# klhl41b (Kelch-like protein 41b) in Danio rerio

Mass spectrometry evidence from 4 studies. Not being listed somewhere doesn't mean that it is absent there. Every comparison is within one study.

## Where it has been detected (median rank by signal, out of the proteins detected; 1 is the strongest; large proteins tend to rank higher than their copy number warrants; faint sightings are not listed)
* larval trunk; no. 690 of 5700 (1 study)
* embryo; no. 990 of 7700 (1 study)
* larva; no. 850 of 3700 (2 studies, 270 to 1400)